**Zea mays ZEAMMB73_Zm00001d003016 (Phenylalanine ammonia-lyase)**

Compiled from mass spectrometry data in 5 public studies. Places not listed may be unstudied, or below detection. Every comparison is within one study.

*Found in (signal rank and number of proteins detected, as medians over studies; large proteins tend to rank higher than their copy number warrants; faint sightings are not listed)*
* root  no. 180 of 2200 (3 studies, 120 to 1000)
* root (Zea mays with Herbaspirillum seropedicae)  no. 370 of 1000 (1 study)
* leaf  no. 780 of 1500 (1 study)

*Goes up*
* Herbaspirillum seropedicae HRC54 inoculation vs uninoculated, in roots of maize seedlings (var. Dekalb 7815) grown in CaCl2 solution: 1.7x (n=3)

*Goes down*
* PEG osmotic stress vs control in tolerant line, in leaves of popcorn maize seedlings of the osmotic-tolerant inbred line 1824-2: 2.7x (n=3)
* drought (40% field capacity) vs ambient moisture (80% field capacity), both with autoclaved inoculum, in roots of greenhouse-grown maize plants inoculated with Andropogon virginicus soil rhizobiota: 3x (n=3)

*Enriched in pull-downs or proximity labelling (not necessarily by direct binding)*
* FEA3-TurboID pull-down vs non-transgenic pull-down, in streptavidin pull-downs from shoot apices of maize plants treated with biotin vs streptavidin pull-downs from shoot apices of maize non-transgenic plants treated with biotin: 2.2x (n=3)
* BAM1D-TurboID pull-down vs non-transgenic pull-down, in streptavidin pull-downs from shoot apices of maize plants treated with biotin vs streptavidin pull-downs from shoot apices of maize non-transgenic plants treated with biotin: 2.1x (n=3)